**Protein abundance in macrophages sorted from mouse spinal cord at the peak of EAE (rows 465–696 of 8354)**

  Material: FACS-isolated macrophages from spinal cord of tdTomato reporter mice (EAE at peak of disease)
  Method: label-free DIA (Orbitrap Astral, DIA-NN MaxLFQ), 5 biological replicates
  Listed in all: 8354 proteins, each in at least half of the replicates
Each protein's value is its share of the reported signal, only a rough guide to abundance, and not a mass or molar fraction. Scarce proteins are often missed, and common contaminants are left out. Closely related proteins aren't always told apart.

{"symbol": "Pygl", "description": "Glycogen phosphorylase, liver form", "abundance (ppm)": 330}
{"symbol": "Pabpc1", "description": "Polyadenylate-binding protein 1", "abundance (ppm)": 330}
{"symbol": "Tecr", "description": "Very-long-chain enoyl-CoA reductase", "abundance (ppm)": 330}
{"symbol": "Sf3b3", "description": "Splicing factor 3B subunit 3", "abundance (ppm)": 330}
{"symbol": "Psmb4", "description": "Proteasome subunit beta type-4", "abundance (ppm)": 320}
{"symbol": "Adss1", "description": "Adenylosuccinate synthetase isozyme 1", "abundance (ppm)": 320}
{"symbol": "Swap70", "description": "Switch-associated protein 70", "abundance (ppm)": 320}
{"symbol": "Hnrnpa0", "description": "Heterogeneous nuclear ribonucleoprotein A0", "abundance (ppm)": 320}
{"symbol": "Vamp8", "description": "Vesicle-associated membrane protein 8", "abundance (ppm)": 320}
{"symbol": "Slc3a2", "description": "Amino acid transporter heavy chain SLC3A2", "abundance (ppm)": 320}
{"symbol": "Atp6v1b2", "description": "V-type proton ATPase subunit B, brain isoform", "abundance (ppm)": 320}
{"symbol": "Psmb10", "description": "Proteasome subunit beta type-10", "abundance (ppm)": 320}
{"symbol": "Mob1a", "description": "MOB kinase activator 1A", "abundance (ppm)": 320}
{"symbol": "Calu", "description": "Calumenin", "abundance (ppm)": 320}
{"symbol": "Myo1e", "description": "Unconventional myosin-Ie", "abundance (ppm)": 320}
{"symbol": "Fbl", "description": "rRNA 2'-O-methyltransferase fibrillarin", "abundance (ppm)": 320}
{"symbol": "Pcbp2", "description": "Poly(rC)-binding protein 2", "abundance (ppm)": 310}
{"symbol": "Acadl", "description": "Long-chain specific acyl-CoA dehydrogenase, mitochondrial", "abundance (ppm)": 310}
{"symbol": "Rab2a", "description": "Ras-related protein Rab-2A", "abundance (ppm)": 310}
{"symbol": "Ifitm3", "description": "Interferon-induced transmembrane protein 3", "abundance (ppm)": 310}
{"symbol": "Spcs3", "description": "Signal peptidase complex subunit 3", "abundance (ppm)": 310}
{"symbol": "Hbb-b1", "description": "Hemoglobin subunit beta-1", "abundance (ppm)": 310}
{"symbol": "Septin2", "description": "Septin-2", "abundance (ppm)": 310}
{"symbol": "Ssb", "description": "Lupus La protein homolog", "abundance (ppm)": 310}
{"symbol": "Eif3i", "description": "Eukaryotic translation initiation factor 3 subunit I", "abundance (ppm)": 310}
{"symbol": "Nucks1", "description": "Nuclear ubiquitous casein and cyclin-dependent kinase substrate 1", "abundance (ppm)": 310}
{"symbol": "Hba", "description": "Hemoglobin subunit alpha", "abundance (ppm)": 310}
{"symbol": "Tor1aip1", "description": "Torsin-1A-interacting protein 1", "abundance (ppm)": 310}
{"symbol": "Ppp1ca", "description": "Serine/threonine-protein phosphatase PP1-alpha catalytic subunit", "abundance (ppm)": 300}
{"symbol": "Bcap31", "description": "B-cell receptor-associated protein 31", "abundance (ppm)": 300}
{"symbol": "Plec", "description": "Plectin", "abundance (ppm)": 300}
{"symbol": "Gstm1", "description": "Glutathione S-transferase Mu 1", "abundance (ppm)": 300}
{"symbol": "Nme2", "description": "Nucleoside diphosphate kinase B", "abundance (ppm)": 300}
{"symbol": "Mvp", "description": "Major vault protein", "abundance (ppm)": 300}
{"symbol": "Surf4", "description": "Surfeit locus protein 4", "abundance (ppm)": 300}
{"symbol": "Nup210", "description": "Nuclear pore membrane glycoprotein 210", "abundance (ppm)": 300}
{"symbol": "Api5", "description": "Apoptosis inhibitor 5", "abundance (ppm)": 300}
{"symbol": "Akr1a1", "description": "Aldo-keto reductase family 1 member A1", "abundance (ppm)": 300}
{"symbol": "Iars1", "description": "Isoleucine--tRNA ligase, cytoplasmic", "abundance (ppm)": 300}
{"symbol": "Slc25a11", "description": "Mitochondrial 2-oxoglutarate/malate carrier protein", "abundance (ppm)": 300}
{"symbol": "Hdac1", "description": "Histone deacetylase 1", "abundance (ppm)": 300}
{"symbol": "Dpysl2", "description": "Dihydropyrimidinase-related protein 2", "abundance (ppm)": 300}
{"symbol": "Snd1", "description": "Staphylococcal nuclease domain-containing protein 1", "abundance (ppm)": 300}
{"symbol": "Mydgf", "description": "Myeloid-derived growth factor", "abundance (ppm)": 300}
{"symbol": "Rab3gap1", "description": "Rab3 GTPase-activating protein catalytic subunit", "abundance (ppm)": 300}
{"symbol": "Bin2", "description": "Bridging integrator 2", "abundance (ppm)": 290}
{"symbol": "Prpf19", "description": "Pre-mRNA-processing factor 19", "abundance (ppm)": 290}
{"symbol": "Sdha", "description": "Succinate dehydrogenase [ubiquinone] flavoprotein subunit, mitochondrial", "abundance (ppm)": 290}
{"symbol": "Tmsb10", "description": "Thymosin beta-10", "abundance (ppm)": 290}
{"symbol": "Arl6ip1", "description": "ADP-ribosylation factor-like protein 6-interacting protein 1", "abundance (ppm)": 290}
{"symbol": "Hp1bp3", "description": "Heterochromatin protein 1-binding protein 3", "abundance (ppm)": 290}
{"symbol": "Ncf4", "description": "Neutrophil cytosol factor 4", "abundance (ppm)": 290}
{"symbol": "Nmes1", "description": "Normal mucosa of esophagus-specific gene 1 protein", "abundance (ppm)": 290}
{"symbol": "Raly", "description": "RNA-binding protein Raly", "abundance (ppm)": 290}
{"symbol": "Ube2n", "description": "Ubiquitin-conjugating enzyme E2 N", "abundance (ppm)": 290}
{"symbol": "Adh5", "description": "Alcohol dehydrogenase class-3", "abundance (ppm)": 290}
{"symbol": "Apoe", "description": "Apolipoprotein E", "abundance (ppm)": 290}
{"symbol": "Rps17", "description": "Small ribosomal subunit protein eS17", "abundance (ppm)": 290}
{"symbol": "Nub1", "description": "NEDD8 ultimate buster 1", "abundance (ppm)": 290}
{"symbol": "Dhx9", "description": "ATP-dependent RNA helicase A", "abundance (ppm)": 280}
{"symbol": "Thrap3", "description": "Thyroid hormone receptor-associated protein 3", "abundance (ppm)": 280}
{"symbol": "Acly", "description": "ATP-citrate synthase", "abundance (ppm)": 280}
{"symbol": "Oxr1", "description": "Oxidation resistance protein 1", "abundance (ppm)": 280}
{"symbol": "Arcn1", "description": "Coatomer subunit delta", "abundance (ppm)": 280}
{"symbol": "Copa", "description": "Coatomer subunit alpha", "abundance (ppm)": 280}
{"symbol": "Etfa", "description": "Electron transfer flavoprotein subunit alpha, mitochondrial", "abundance (ppm)": 280}
{"symbol": "Rcc2", "description": "Protein RCC2", "abundance (ppm)": 280}
{"symbol": "Rplp1", "description": "Large ribosomal subunit protein P1", "abundance (ppm)": 280}
{"symbol": "Fcgr2", "description": "Low affinity immunoglobulin gamma Fc region receptor II", "abundance (ppm)": 280}
{"symbol": "Atp5f1d", "description": "ATP synthase F(1) complex subunit delta, mitochondrial", "abundance (ppm)": 280}
{"symbol": "Echs1", "description": "Enoyl-CoA hydratase, mitochondrial", "abundance (ppm)": 280}
{"symbol": "Atp1b3", "description": "Sodium/potassium-transporting ATPase subunit beta-3", "abundance (ppm)": 280}
{"symbol": "Snrpf", "description": "Small nuclear ribonucleoprotein F", "abundance (ppm)": 280}
{"symbol": "Snx5", "description": "Sorting nexin-5", "abundance (ppm)": 270}
{"symbol": "Nap1l4", "description": "Nucleosome assembly protein 1-like 4", "abundance (ppm)": 270}
{"symbol": "Tgtp2/Tgtp1", "description": "T-cell-specific guanine nucleotide triphosphate-binding protein 2", "abundance (ppm)": 270}
{"symbol": "Hadhb", "description": "Trifunctional enzyme subunit beta, mitochondrial", "abundance (ppm)": 270}
{"symbol": "Blvra", "description": "Biliverdin reductase A", "abundance (ppm)": 270}
{"symbol": "Copb2", "description": "Coatomer subunit beta'", "abundance (ppm)": 270}
{"symbol": "Sod2", "description": "Superoxide dismutase [Mn], mitochondrial", "abundance (ppm)": 270}
{"symbol": "Psmc5", "description": "26S proteasome regulatory subunit 8", "abundance (ppm)": 270}
{"symbol": "Tap2", "description": "Antigen peptide transporter 2", "abundance (ppm)": 270}
{"symbol": "Rps19", "description": "Small ribosomal subunit protein eS19", "abundance (ppm)": 270}
{"symbol": "Arl6ip5", "description": "PRA1 family protein 3", "abundance (ppm)": 270}
{"symbol": "H2-DMa", "description": "Class II histocompatibility antigen, M alpha chain", "abundance (ppm)": 270}
{"symbol": "Niban2", "description": "Protein Niban 2", "abundance (ppm)": 270}
{"symbol": "Pycard", "description": "Apoptosis-associated speck-like protein containing a CARD", "abundance (ppm)": 270}
{"symbol": "Syk", "description": "Tyrosine-protein kinase SYK", "abundance (ppm)": 270}
{"symbol": "Eif6", "description": "Eukaryotic translation initiation factor 6", "abundance (ppm)": 270}
{"symbol": "Tufm", "description": "Elongation factor Tu, mitochondrial", "abundance (ppm)": 270}
{"symbol": "Dars1", "description": "Aspartate--tRNA ligase, cytoplasmic", "abundance (ppm)": 270}
{"symbol": "Cycs", "description": "Cytochrome c, somatic", "abundance (ppm)": 270}
{"symbol": "Tuba8", "description": "Tubulin alpha-8 chain", "abundance (ppm)": 270}
{"symbol": "Ptms", "description": "Parathymosin", "abundance (ppm)": 270}
{"symbol": "Mapk3", "description": "Mitogen-activated protein kinase 3", "abundance (ppm)": 270}
{"symbol": "Map2k1", "description": "Dual specificity mitogen-activated protein kinase kinase 1", "abundance (ppm)": 260}
{"symbol": "Ckb", "description": "Creatine kinase B-type", "abundance (ppm)": 260}
{"symbol": "Plcg2", "description": "1-phosphatidylinositol 4,5-bisphosphate phosphodiesterase gamma-2", "abundance (ppm)": 260}
{"symbol": "Coro7", "description": "Coronin-7", "abundance (ppm)": 260}
{"symbol": "Parp1", "description": "Poly [ADP-ribose] polymerase 1", "abundance (ppm)": 260}
{"symbol": "Dstn", "description": "Destrin", "abundance (ppm)": 260}
{"symbol": "Sec61b", "description": "Protein transport protein Sec61 subunit beta", "abundance (ppm)": 260}
{"symbol": "Cyfip1", "description": "Cytoplasmic FMR1-interacting protein 1", "abundance (ppm)": 260}
{"symbol": "Srsf5", "description": "Serine/arginine-rich splicing factor 5", "abundance (ppm)": 260}
{"symbol": "Kars1", "description": "Lysine--tRNA ligase", "abundance (ppm)": 260}
{"symbol": "Aldh9a1", "description": "4-trimethylaminobutyraldehyde dehydrogenase", "abundance (ppm)": 260}
{"symbol": "Plbd1", "description": "Phospholipase B-like 1", "abundance (ppm)": 260}
{"symbol": "Pafah1b1", "description": "Platelet-activating factor acetylhydrolase IB subunit beta", "abundance (ppm)": 260}
{"symbol": "Nars1", "description": "Asparagine--tRNA ligase, cytoplasmic", "abundance (ppm)": 260}
{"symbol": "Dync1h1", "description": "Cytoplasmic dynein 1 heavy chain 1", "abundance (ppm)": 260}
{"symbol": "Gvin1", "description": "Interferon-induced very large GTPase 1", "abundance (ppm)": 260}
{"symbol": "Hnrnpul1", "description": "Heterogeneous nuclear ribonucleoprotein U-like protein 1", "abundance (ppm)": 260}
{"symbol": "Erap1", "description": "Endoplasmic reticulum aminopeptidase 1", "abundance (ppm)": 250}
{"symbol": "Ap2s1", "description": "AP-2 complex subunit sigma", "abundance (ppm)": 250}
{"symbol": "Hsd17b12", "description": "Very-long-chain 3-oxoacyl-CoA reductase", "abundance (ppm)": 250}
{"symbol": "Ezr", "description": "Ezrin", "abundance (ppm)": 250}
{"symbol": "Rpl35", "description": "Large ribosomal subunit protein uL29", "abundance (ppm)": 250}
{"symbol": "Efhd2", "description": "EF-hand domain-containing protein D2", "abundance (ppm)": 250}
{"symbol": "Diaph1", "description": "Protein diaphanous homolog 1", "abundance (ppm)": 250}
{"symbol": "Hm13", "description": "Signal peptide peptidase", "abundance (ppm)": 250}
{"symbol": "Sdhb", "description": "Succinate dehydrogenase [ubiquinone] iron-sulfur subunit, mitochondrial", "abundance (ppm)": 250}
{"symbol": "Prdx3", "description": "Thioredoxin-dependent peroxide reductase, mitochondrial", "abundance (ppm)": 250}
{"symbol": "Gmfb", "description": "Glia maturation factor beta", "abundance (ppm)": 250}
{"symbol": "Rap2b", "description": "Ras-related protein Rap-2b", "abundance (ppm)": 250}
{"symbol": "Rps27l", "description": "Small ribosomal subunit protein eS27-like", "abundance (ppm)": 250}
{"symbol": "Pygb", "description": "Glycogen phosphorylase, brain form", "abundance (ppm)": 250}
{"symbol": "Ptges3", "description": "Prostaglandin E synthase 3", "abundance (ppm)": 250}
{"symbol": "Eif3a", "description": "Eukaryotic translation initiation factor 3 subunit A", "abundance (ppm)": 250}
{"symbol": "Prg2", "description": "Bone marrow proteoglycan", "abundance (ppm)": 250}
{"symbol": "Rab3d", "description": "Ras-related protein Rab-3D", "abundance (ppm)": 250}
{"symbol": "Igtp", "description": "Immunity-related GTPase family M protein 3", "abundance (ppm)": 250}
{"symbol": "Basp1", "description": "Brain acid soluble protein 1", "abundance (ppm)": 240}
{"symbol": "Myo1g", "description": "Unconventional myosin-Ig", "abundance (ppm)": 240}
{"symbol": "Dnm2", "description": "Dynamin-2", "abundance (ppm)": 240}
{"symbol": "Abhd4", "description": "(Lyso)-N-acylphosphatidylethanolamine lipase", "abundance (ppm)": 240}
{"symbol": "Ap2b1", "description": "AP-2 complex subunit beta", "abundance (ppm)": 240}
{"symbol": "Ctsh", "description": "Pro-cathepsin H", "abundance (ppm)": 240}
{"symbol": "Ap2a2", "description": "AP-2 complex subunit alpha-2", "abundance (ppm)": 240}
{"symbol": "Anpep", "description": "Aminopeptidase N", "abundance (ppm)": 240}
{"symbol": "Ap2m1", "description": "AP-2 complex subunit mu", "abundance (ppm)": 240}
{"symbol": "Naca", "description": "Nascent polypeptide-associated complex subunit alpha, muscle-specific form", "abundance (ppm)": 240}
{"symbol": "Hadha", "description": "Trifunctional enzyme subunit alpha, mitochondrial", "abundance (ppm)": 240}
{"symbol": "Ero1a", "description": "ERO1-like protein alpha", "abundance (ppm)": 240}
{"symbol": "Ikbkb", "description": "Inhibitor of nuclear factor kappa-B kinase subunit beta", "abundance (ppm)": 240}
{"symbol": "Actn1", "description": "Alpha-actinin-1", "abundance (ppm)": 240}
{"symbol": "Pgm1", "description": "Phosphoglucomutase-1", "abundance (ppm)": 240}
{"symbol": "Hck", "description": "Tyrosine-protein kinase HCK", "abundance (ppm)": 240}
{"symbol": "Sars1", "description": "Serine--tRNA ligase, cytoplasmic", "abundance (ppm)": 240}
{"symbol": "Ccr2", "description": "C-C chemokine receptor type 2", "abundance (ppm)": 240}
{"symbol": "Rab18", "description": "Ras-related protein Rab-18", "abundance (ppm)": 240}
{"symbol": "Tmed2", "description": "Transmembrane emp24 domain-containing protein 2", "abundance (ppm)": 240}
{"symbol": "Stxbp3", "description": "Syntaxin-binding protein 3", "abundance (ppm)": 240}
{"symbol": "Hsd17b4", "description": "Peroxisomal multifunctional enzyme type 2", "abundance (ppm)": 240}
{"symbol": "Csde1", "description": "Cold shock domain-containing protein E1", "abundance (ppm)": 240}
{"symbol": "Dek", "description": "Protein DEK", "abundance (ppm)": 240}
{"symbol": "Appl2", "description": "DCC-interacting protein 13-beta", "abundance (ppm)": 240}
{"symbol": "Sec61a1", "description": "Protein transport protein Sec61 subunit alpha isoform 1", "abundance (ppm)": 240}
{"symbol": "Gsdmd", "description": "Gasdermin-D", "abundance (ppm)": 230}
{"symbol": "Arhgap1", "description": "Rho GTPase-activating protein 1", "abundance (ppm)": 230}
{"symbol": "Uggt1", "description": "UDP-glucose:glycoprotein glucosyltransferase 1", "abundance (ppm)": 230}
{"symbol": "Vps29", "description": "Vacuolar protein sorting-associated protein 29", "abundance (ppm)": 230}
{"symbol": "Psmb3", "description": "Proteasome subunit beta type-3", "abundance (ppm)": 230}
{"symbol": "Cd44", "description": "CD44 antigen", "abundance (ppm)": 230}
{"symbol": "Cbx3", "description": "Chromobox protein homolog 3", "abundance (ppm)": 230}
{"symbol": "Epb41l2", "description": "Band 4.1-like protein 2", "abundance (ppm)": 230}
{"symbol": "Ogdh", "description": "2-oxoglutarate dehydrogenase complex component E1", "abundance (ppm)": 230}
{"symbol": "Mtrex", "description": "Exosome RNA helicase MTR4", "abundance (ppm)": 230}
{"symbol": "Slc7a8", "description": "Large neutral amino acids transporter small subunit 2", "abundance (ppm)": 230}
{"symbol": "Stat3", "description": "Signal transducer and activator of transcription 3", "abundance (ppm)": 230}
{"symbol": "Snf8", "description": "Vacuolar-sorting protein SNF8", "abundance (ppm)": 230}
{"symbol": "Otub1", "description": "Ubiquitin thioesterase OTUB1", "abundance (ppm)": 230}
{"symbol": "Uqcrfs1", "description": "Cytochrome b-c1 complex subunit Rieske, mitochondrial", "abundance (ppm)": 230}
{"symbol": "Psmd11", "description": "26S proteasome non-ATPase regulatory subunit 11", "abundance (ppm)": 230}
{"symbol": "Atp5po", "description": "ATP synthase peripheral stalk subunit OSCP, mitochondrial", "abundance (ppm)": 230}
{"symbol": "Mgst1", "description": "Microsomal glutathione S-transferase 1", "abundance (ppm)": 230}
{"symbol": "Ldhb", "description": "L-lactate dehydrogenase B chain", "abundance (ppm)": 230}
{"symbol": "Myo1f", "description": "Unconventional myosin-If", "abundance (ppm)": 230}
{"symbol": "Nsf", "description": "Vesicle-fusing ATPase", "abundance (ppm)": 230}
{"symbol": "Tmem43", "description": "Transmembrane protein 43", "abundance (ppm)": 230}
{"symbol": "Sting1", "description": "Stimulator of interferon genes protein", "abundance (ppm)": 230}
{"symbol": "Nckap1l", "description": "Nck-associated protein 1-like", "abundance (ppm)": 230}
{"symbol": "Mapre1", "description": "Microtubule-associated protein RP/EB family member 1", "abundance (ppm)": 230}
{"symbol": "Acaa2", "description": "3-ketoacyl-CoA thiolase, mitochondrial", "abundance (ppm)": 230}
{"symbol": "Anxa7", "description": "Annexin A7", "abundance (ppm)": 230}
{"symbol": "Xdh", "description": "Xanthine dehydrogenase/oxidase", "abundance (ppm)": 230}
{"symbol": "Aprt", "description": "Adenine phosphoribosyltransferase", "abundance (ppm)": 220}
{"symbol": "B2m", "description": "Beta-2-microglobulin", "abundance (ppm)": 220}
{"symbol": "Vars1", "description": "Valine--tRNA ligase", "abundance (ppm)": 220}
{"symbol": "Phgdh", "description": "D-3-phosphoglycerate dehydrogenase", "abundance (ppm)": 220}
{"symbol": "Paics", "description": "Bifunctional phosphoribosylaminoimidazole carboxylase/phosphoribosylaminoimidazole succinocarboxamide synthetase", "abundance (ppm)": 220}
{"symbol": "Arf6", "description": "ADP-ribosylation factor 6", "abundance (ppm)": 220}
{"symbol": "Grb2", "description": "Growth factor receptor-bound protein 2", "abundance (ppm)": 220}
{"symbol": "G3bp1", "description": "Ras GTPase-activating protein-binding protein 1", "abundance (ppm)": 220}
{"symbol": "Psmb9", "description": "Proteasome subunit beta type-9", "abundance (ppm)": 220}
{"symbol": "Srsf6", "description": "Serine/arginine-rich splicing factor 6", "abundance (ppm)": 220}
{"symbol": "Blmh", "description": "Bleomycin hydrolase", "abundance (ppm)": 220}
{"symbol": "Copb1", "description": "Coatomer subunit beta", "abundance (ppm)": 220}
{"symbol": "Rcc1", "description": "Regulator of chromosome condensation", "abundance (ppm)": 220}
{"symbol": "Mapk1", "description": "Mitogen-activated protein kinase 1", "abundance (ppm)": 220}
{"symbol": "Lman2", "description": "Vesicular integral-membrane protein VIP36", "abundance (ppm)": 220}
{"symbol": "Cdk13", "description": "Cyclin-dependent kinase 13", "abundance (ppm)": 220}
{"symbol": "Dnajc1", "description": "DnaJ homolog subfamily C member 1", "abundance (ppm)": 220}
{"symbol": "Erlin1", "description": "Erlin-1", "abundance (ppm)": 220}
{"symbol": "Dbnl", "description": "Drebrin-like protein", "abundance (ppm)": 220}
{"symbol": "Stx7", "description": "Syntaxin-7", "abundance (ppm)": 220}
{"symbol": "Dkc1", "description": "H/ACA ribonucleoprotein complex subunit DKC1", "abundance (ppm)": 220}
{"symbol": "Marcks", "description": "Myristoylated alanine-rich C-kinase substrate", "abundance (ppm)": 220}
{"symbol": "Fmnl1", "description": "Formin-like protein 1", "abundance (ppm)": 220}
{"symbol": "Acsl1", "description": "Long-chain-fatty-acid--CoA ligase 1", "abundance (ppm)": 220}
{"symbol": "Nop56", "description": "Nucleolar protein 56", "abundance (ppm)": 220}
{"symbol": "Tspo", "description": "Translocator protein", "abundance (ppm)": 220}
{"symbol": "Sf3b1", "description": "Splicing factor 3B subunit 1", "abundance (ppm)": 220}
{"symbol": "Nmt1", "description": "Glycylpeptide N-tetradecanoyltransferase 1", "abundance (ppm)": 220}
{"symbol": "Usp14", "description": "Ubiquitin carboxyl-terminal hydrolase 14", "abundance (ppm)": 210}
{"symbol": "Psmd13", "description": "26S proteasome non-ATPase regulatory subunit 13", "abundance (ppm)": 210}
{"symbol": "Septin6", "description": "Septin-6", "abundance (ppm)": 210}
{"symbol": "Gstp1", "description": "Glutathione S-transferase P 1", "abundance (ppm)": 210}
{"symbol": "Tmx1", "description": "Thioredoxin-related transmembrane protein 1", "abundance (ppm)": 210}
{"symbol": "Cnp", "description": "2',3'-cyclic-nucleotide 3'-phosphodiesterase", "abundance (ppm)": 210}
{"symbol": "Creld2", "description": "Protein disulfide isomerase Creld2", "abundance (ppm)": 210}
{"symbol": "Pdcd6ip", "description": "Programmed cell death 6-interacting protein", "abundance (ppm)": 210}
{"symbol": "Septin9", "description": "Septin-9", "abundance (ppm)": 210}
{"symbol": "Stt3a", "description": "Dolichyl-diphosphooligosaccharide--protein glycosyltransferase subunit STT3A", "abundance (ppm)": 210}
{"symbol": "Qars1", "description": "Glutamine--tRNA ligase", "abundance (ppm)": 210}
{"symbol": "Eif3c", "description": "Eukaryotic translation initiation factor 3 subunit C", "abundance (ppm)": 210}
{"symbol": "Cybc1", "description": "Cytochrome b-245 chaperone 1", "abundance (ppm)": 210}
{"symbol": "Tnfaip8l2", "description": "Tumor necrosis factor alpha-induced protein 8-like protein 2", "abundance (ppm)": 210}
{"symbol": "Me2", "description": "NAD-dependent malic enzyme, mitochondrial", "abundance (ppm)": 210}
{"symbol": "Ssr1", "description": "Translocon-associated protein subunit alpha", "abundance (ppm)": 210}
{"symbol": "Psmc2", "description": "26S proteasome regulatory subunit 7", "abundance (ppm)": 210}
{"symbol": "Etf1", "description": "Eukaryotic peptide chain release factor subunit 1", "abundance (ppm)": 210}
{"symbol": "Vat1", "description": "Synaptic vesicle membrane protein VAT-1 homolog", "abundance (ppm)": 210}